Title: Protein content of differentiated human HepaRG liver cells after 24 h in DMSO solvent (rows 1–197 of 2365)

HepaRG is a human liver cancer-derived cell line that, once differentiated, forms hepatocyte-like and biliary-like cells and keeps many of the liver's drug-metabolizing enzymes. These differentiated cells received only the 1% DMSO solvent for 24 hours. They were the untreated reference in a study of the pesticide tebufenpyrad, which inhibits mitochondrial complex I.

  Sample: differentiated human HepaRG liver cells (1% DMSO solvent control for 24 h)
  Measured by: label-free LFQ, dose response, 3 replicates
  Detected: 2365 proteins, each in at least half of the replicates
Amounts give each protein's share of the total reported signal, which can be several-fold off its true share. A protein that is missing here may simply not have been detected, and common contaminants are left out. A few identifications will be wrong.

GSTA1 (Glutathione S-transferase A1) [P08263]: 3.4%; AKR1C2 (Aldo-keto reductase family 1 member C2) [P52895]: 1.8%; CES1 (Liver carboxylesterase 1) [P23141]: 1.6%; PPIA (Peptidyl-prolyl cis-trans isomerase A) [P62937]: 1.4%; ENO1 (Alpha-enolase) [P06733]: 1.2%; ACTG1 (Actin, cytoplasmic 2) [P63261]: 1.2%; EEF1A1/EEF1A1P5 (Elongation factor 1-alpha 1) [P68104]: 1.1%; GAPDH (Glyceraldehyde-3-phosphate dehydrogenase) [P04406]: 1%; ANXA2/ANXA2P2 (Annexin A2) [P07355]: 0.99%; ATP5F1B (ATP synthase F(1) complex subunit beta, mitochondrial) [P06576]: 0.82%; AKR1C1 (Aldo-keto reductase family 1 member C1) [Q04828]: 0.78%; ALDH1A1 (Aldehyde dehydrogenase 1A1) [P00352]: 0.77%; SOD2 (Superoxide dismutase [Mn], mitochondrial) [P04179]: 0.77%; PRDX6 (Peroxiredoxin-6) [P30041]: 0.73%; PRDX1 (Peroxiredoxin-1) [Q06830]: 0.67%; LDHA (L-lactate dehydrogenase A chain) [P00338]: 0.61%; ADH1B (All-trans-retinol dehydrogenase [NAD(+)] ADH1B) [P00325]: 0.59%; ATP5F1A (ATP synthase F(1) complex subunit alpha, mitochondrial) [P25705]: 0.58%; UGT1A6 (UDP-glucuronosyltransferase 1A6) [P19224]: 0.53%; TUBA1B (Tubulin alpha-1B chain) [P68363]: 0.5%.
PKM (Pyruvate kinase PKM) [P14618]: 0.5%; ACTC1/ACTA2/ACTG2/… (Actin, alpha cardiac muscle 1) [P68032]: 0.5%; AKR1D1 (Aldo-keto reductase family 1 member D1) [P51857]: 0.5%; TXN (Thioredoxin) [P10599]: 0.49%; YWHAZ (14-3-3 protein zeta/delta) [P63104]: 0.48%; AKR1B10 (Aldo-keto reductase family 1 member B10) [O60218]: 0.47%; SLC25A5 (ADP/ATP translocase 2) [P05141]: 0.46%; PGK1 (Phosphoglycerate kinase 1) [P00558]: 0.46%; AKR1C3 (Aldo-keto reductase family 1 member C3) [P42330]: 0.43%; TKT (Transketolase) [P29401]: 0.41%; HSPE1 (10 kDa heat shock protein, mitochondrial) [P61604]: 0.4%; TUBB2A (Tubulin beta-2A chain) [Q13885]: 0.39%; PFN1 (Profilin-1) [P07737]: 0.39%; ANXA5 (Annexin A5) [P08758]: 0.36%; PTGR1 (Prostaglandin reductase 1) [Q14914]: 0.36%; EPHX1 (Epoxide hydrolase 1) [P07099]: 0.35%; PRDX3 (Thioredoxin-dependent peroxide reductase, mitochondrial) [P30048]: 0.35%; DCXR (L-xylulose reductase) [Q7Z4W1]: 0.35%; PGAM1 (Phosphoglycerate mutase 1) [P18669]: 0.34%; TUBB4B/TUBB4A (Tubulin beta-4B chain) [P68371]: 0.34%.
HSP90AB1 (Heat shock protein HSP 90-beta) [P08238]: 0.33%; HSPD1 (60 kDa heat shock protein, mitochondrial) [P10809]: 0.32%; PEBP1 (Phosphatidylethanolamine-binding protein 1) [P30086]: 0.32%; CALM3/CALM2/CALM1 (Calmodulin-3) [P0DP25]: 0.32%; HSPA8 (Heat shock cognate 71 kDa protein) [P11142]: 0.31%; MAOA (Amine oxidase [flavin-containing] A) [P21397]: 0.31%; P4HB (Protein disulfide-isomerase) [P07237]: 0.31%; ALDOA (Fructose-bisphosphate aldolase A) [P04075]: 0.31%; MDH2 (Malate dehydrogenase, mitochondrial) [P40926]: 0.31%; HSPA5 (Endoplasmic reticulum chaperone BiP) [P11021]: 0.3%; TUFM (Elongation factor Tu, mitochondrial) [P49411]: 0.3%; ALDH2 (Aldehyde dehydrogenase, mitochondrial) [P05091]: 0.3%; S100A10 (Protein S100-A10) [P60903]: 0.3%; IDH1 (Isocitrate dehydrogenase [NADP] cytoplasmic) [O75874]: 0.3%; CFL1 (Cofilin-1) [P23528]: 0.29%; CTSD (Cathepsin D) [P07339]: 0.28%; TMSB4X (Thymosin beta-4) [P62328]: 0.27%; DECR1 (2,4-dienoyl-CoA reductase [(3E)-enoyl-CoA-producing], mitochondrial) [Q16698]: 0.27%; C1QBP (Complement component 1 Q subcomponent-binding protein, mitochondrial) [Q07021]: 0.26%; NAMPT (Nicotinamide phosphoribosyltransferase) [P43490]: 0.26%.
ASS1 (Argininosuccinate synthase) [P00966]: 0.26%; CALR (Calreticulin) [P27797]: 0.25%; SLC25A3 (Solute carrier family 25 member 3) [Q00325]: 0.25%; FABP1 (Fatty acid-binding protein, liver) [P07148]: 0.25%; VDAC1 (Non-selective voltage-gated ion channel VDAC1) [P21796]: 0.25%; MT1X (Metallothionein-1X) [P80297]: 0.25%; NNMT (Nicotinamide N-methyltransferase) [P40261]: 0.25%; GATM (Glycine amidinotransferase, mitochondrial) [P50440]: 0.25%; YWHAE (14-3-3 protein epsilon) [P62258]: 0.24%; DDT/DDTL (D-dopachrome decarboxylase) [P30046]: 0.24%; TUBB (Tubulin beta chain) [P07437]: 0.24%; CYB5A (Cytochrome b5) [P00167]: 0.23%; MGST1 (Microsomal glutathione S-transferase 1) [P10620]: 0.23%; GPD1 (Glycerol-3-phosphate dehydrogenase [NAD(+)], cytoplasmic) [P21695]: 0.23%; NME2/NME2P1 (Nucleoside diphosphate kinase B) [P22392]: 0.22%; ECHS1 (Enoyl-CoA hydratase, mitochondrial) [P30084]: 0.22%; MIF (Macrophage migration inhibitory factor) [P14174]: 0.21%; S100A11 (Protein S100-A11) [P31949]: 0.21%; TST (Thiosulfate sulfurtransferase) [Q16762]: 0.21%; KRT18 (Keratin, type I cytoskeletal 18) [P05783]: 0.2%.
GLO1 (Lactoylglutathione lyase) [Q04760]: 0.2%; YWHAG (14-3-3 protein gamma) [P61981]: 0.2%; G6PD (Glucose-6-phosphate 1-dehydrogenase) [P11413]: 0.2%; MT-CO2 (Cytochrome c oxidase subunit 2) [P00403]: 0.2%; TUBB8 (Tubulin beta-8 chain) [Q3ZCM7]: 0.19%; IVD (Isovaleryl-CoA dehydrogenase, mitochondrial) [P26440]: 0.19%; ACSL1 (Long-chain-fatty-acid--CoA ligase 1) [P33121]: 0.19%; HSP90B1 (Endoplasmin) [P14625]: 0.19%; ATP5MF (ATP synthase F(0) complex subunit f, mitochondrial) [P56134]: 0.19%; ACAT1 (Acetyl-CoA acetyltransferase, mitochondrial) [P24752]: 0.19%; ACSM2B (Acyl-coenzyme A synthetase ACSM2B, mitochondrial) [Q68CK6]: 0.19%; ACAA2 (3-ketoacyl-CoA thiolase, mitochondrial) [P42765]: 0.19%; AKR1A1 (Aldo-keto reductase family 1 member A1) [P14550]: 0.19%; RPLP2 (Large ribosomal subunit protein P2) [P05387]: 0.18%; GPI (Glucose-6-phosphate isomerase) [P06744]: 0.18%; UGDH (UDP-glucose 6-dehydrogenase) [O60701]: 0.18%; CYCS (Cytochrome c) [P99999]: 0.18%; ALDH4A1 (Delta-1-pyrroline-5-carboxylate dehydrogenase, mitochondrial) [P30038]: 0.18%; SLC67A1 (Solute carrier family 67 member A1) [Q96BI1]: 0.18%; HADHB (Trifunctional enzyme subunit beta, mitochondrial) [P55084]: 0.18%.
SFN (14-3-3 protein sigma) [P31947]: 0.18%; ATP5PO (ATP synthase peripheral stalk subunit OSCP, mitochondrial) [P48047]: 0.18%; HADHA (Trifunctional enzyme subunit alpha, mitochondrial) [P40939]: 0.18%; ALDOB (Fructose-bisphosphate aldolase B) [P05062]: 0.17%; HSPB1 (Heat shock protein beta-1) [P04792]: 0.17%; EEF2 (Elongation factor 2) [P13639]: 0.17%; ALDH6A1 (Methylmalonate-semialdehyde/malonate-semialdehyde dehydrogenase [acylating], mitochondrial) [Q02252]: 0.17%; ATP5F1D (ATP synthase F(1) complex subunit delta, mitochondrial) [P30049]: 0.17%; VDAC2 (Non-selective voltage-gated ion channel VDAC2) [P45880]: 0.17%; MDH1 (Malate dehydrogenase, cytoplasmic) [P40925]: 0.17%; MAOB (Amine oxidase [flavin-containing] B) [P27338]: 0.17%; RPLP1 (Large ribosomal subunit protein P1) [P05386]: 0.16%; YWHAQ (14-3-3 protein theta) [P27348]: 0.16%; GSTK1 (Glutathione S-transferase kappa 1) [Q9Y2Q3]: 0.16%; COX6B1 (Cytochrome c oxidase subunit 6B1) [P14854]: 0.16%; FASN (Fatty acid synthase) [P49327]: 0.16%; SSBP1 (Single-stranded DNA-binding protein, mitochondrial) [Q04837]: 0.16%; PPIB (Peptidyl-prolyl cis-trans isomerase B) [P23284]: 0.16%; YWHAB (14-3-3 protein beta/alpha) [P31946]: 0.16%; ETFA (Electron transfer flavoprotein subunit alpha, mitochondrial) [P13804]: 0.15%.
GSTA2 (Glutathione S-transferase A2) [P09210]: 0.15%; COX5A (Cytochrome c oxidase subunit 5A, mitochondrial) [P20674]: 0.15%; MSN (Moesin) [P26038]: 0.15%; EIF5A/EIF5AL1 (Eukaryotic translation initiation factor 5A-1) [P63241]: 0.15%; ATP5PF (ATP synthase peripheral stalk subunit F6, mitochondrial) [P18859]: 0.15%; TAGLN2 (Transgelin-2) [P37802]: 0.15%; ATP5F1C (ATP synthase F(1) complex subunit gamma, mitochondrial) [P36542]: 0.15%; PDIA3 (Protein disulfide-isomerase A3) [P30101]: 0.15%; GSTO1 (Glutathione S-transferase omega-1) [P78417]: 0.15%; HSD17B4 (Peroxisomal multifunctional enzyme type 2) [P51659]: 0.15%; CD59 (CD59 glycoprotein) [P13987]: 0.15%; NDUFA4 (Cytochrome c oxidase subunit NDUFA4) [O00483]: 0.14%; ALDH3A2 (Aldehyde dehydrogenase family 3 member A2) [P51648]: 0.14%; CMBL (Carboxymethylenebutenolidase homolog) [Q96DG6]: 0.14%; PARK7 (Parkinson disease protein 7) [Q99497]: 0.14%; BLVRB (Flavin reductase (NADPH)) [P30043]: 0.14%; GLUD1/GLUD2 (Glutamate dehydrogenase 1, mitochondrial) [P00367]: 0.14%; SULT2A1 (Sulfotransferase 2A1) [Q06520]: 0.14%; COX5B (Cytochrome c oxidase subunit 5B, mitochondrial) [P10606]: 0.14%; CYB5R3 (NADH-cytochrome b5 reductase 3) [P00387]: 0.14%.
FDPS (Farnesyl pyrophosphate synthase) [P14324]: 0.14%; ACO2 (Aconitate hydratase, mitochondrial) [Q99798]: 0.14%; COX7A2 (Cytochrome c oxidase subunit 7A2, mitochondrial) [P14406]: 0.13%; ATP5PD (ATP synthase peripheral stalk subunit d, mitochondrial) [O75947]: 0.13%; MT-ATP6 (ATP synthase F(0) complex subunit a) [P00846]: 0.13%; HSPA9 (Stress-70 protein, mitochondrial) [P38646]: 0.13%; AGXT (Alanine--glyoxylate aminotransferase) [P21549]: 0.13%; ARF1 (ADP-ribosylation factor 1) [P84077]: 0.13%; PSAP (Prosaposin) [P07602]: 0.13%; PRDX2 (Peroxiredoxin-2) [P32119]: 0.12%; CTSB (Cathepsin B) [P07858]: 0.12%; XRCC5 (X-ray repair cross-complementing protein 5) [P13010]: 0.12%; AP3B1 (AP-3 complex subunit beta-1) [O00203]: 0.12%; DLD (Dihydrolipoyl dehydrogenase, mitochondrial) [P09622]: 0.12%; RPS12 (Small ribosomal subunit protein eS12) [P25398]: 0.12%; SH3BGRL3 (SH3 domain-binding glutamic acid-rich-like protein 3) [Q9H299]: 0.12%; TPI1 (Triosephosphate isomerase) [P60174]: 0.12%; ECH1 (Delta(3,5)-Delta(2,4)-dienoyl-CoA isomerase, mitochondrial) [Q13011]: 0.12%; PCK2 (Phosphoenolpyruvate carboxykinase [GTP], mitochondrial) [Q16822]: 0.12%; TMSB10 (Thymosin beta-10) [P63313]: 0.12%.
HSP90AA1 (Heat shock protein HSP 90-alpha) [P07900]: 0.12%; MRPL12 (Large ribosomal subunit protein bL12m) [P52815]: 0.12%; RAB1A (Ras-related protein Rab-1A) [P62820]: 0.12%; TMT1B (Thiol S-methyltransferase TMT1B) [Q6UX53]: 0.12%; CYP3A4 (Cytochrome P450 3A4) [P08684]: 0.12%; AK2 (Adenylate kinase 2, mitochondrial) [P54819]: 0.12%; GOT1 (Aspartate aminotransferase, cytoplasmic) [P17174]: 0.12%; SCP2 (Sterol carrier protein 2) [P22307]: 0.12%; ACAA1 (3-ketoacyl-CoA thiolase, peroxisomal) [P09110]: 0.11%; UGP2 (UTP--glucose-1-phosphate uridylyltransferase) [Q16851]: 0.11%; ALDH1L1 (Cytosolic 10-formyltetrahydrofolate dehydrogenase) [O75891]: 0.11%; DPYSL2 (Dihydropyrimidinase-related protein 2) [Q16555]: 0.11%; CS (Citrate synthase, mitochondrial) [O75390]: 0.11%; ETFB (Electron transfer flavoprotein subunit beta) [P38117]: 0.11%; ABRACL (Costars family protein ABRACL) [Q9P1F3]: 0.11%; PEPD (Xaa-Pro dipeptidase) [P12955]: 0.11%; GBE1 (1,4-alpha-glucan-branching enzyme) [Q04446]: 0.11%; SET/SETSIP (Protein SET) [Q01105]: 0.11%; TUBA4A (Tubulin alpha-4A chain) [P68366]: 0.11%; B2M (Beta-2-microglobulin) [P61769]: 0.11%.
ANXA6 (Annexin A6) [P08133]: 0.11%; NPM1 (Nucleophosmin) [P06748]: 0.11%; UQCRC2 (Cytochrome b-c1 complex subunit 2, mitochondrial) [P22695]: 0.11%; RPL14 (Large ribosomal subunit protein eL14) [P50914]: 0.11%; TALDO1 (Transaldolase) [P37837]: 0.11%; ANXA1 (Annexin A1) [P04083]: 0.11%; RAB6A/RAB6B (Ras-related protein Rab-6A) [P20340]: 0.11%; ACTN4 (Alpha-actinin-4) [O43707]: 0.1%; COX6A1 (Cytochrome c oxidase subunit 6A1, mitochondrial) [P12074]: 0.1%; SSR1 (Translocon-associated protein subunit alpha) [P43307]: 0.1%; EHHADH (Peroxisomal bifunctional enzyme) [Q08426]: 0.1%; ACSM2A (Acyl-coenzyme A synthetase ACSM2A, mitochondrial) [Q08AH3]: 0.1%; MAT1A (S-adenosylmethionine synthase isoform type-1) [Q00266]: 0.1%; AKR7A3 (Aldo-keto reductase family 7 member A3) [O95154]: 0.1%; SLC25A6 (ADP/ATP translocase 3) [P12236]: 0.1%; RIDA (2-iminobutanoate/2-iminopropanoate deaminase) [P52758]: 0.1%; PTBP1 (Polypyrimidine tract-binding protein 1) [P26599]: 0.1%.

Phase I and II detoxification enzymes lead the list, including glutathione S-transferase A1, several aldo-keto reductases (AKR1C1, AKR1C2, AKR1C3, AKR1D1, AKR1B10), liver carboxylesterase 1, UGT1A6 and ADH1B, as expected for hepatocyte-like cells. Glycolytic enzymes, cytoskeletal proteins and chaperones make up much of the rest. The actin row that names cardiac actin comes from peptides shared among actin isoforms and does not indicate muscle tissue.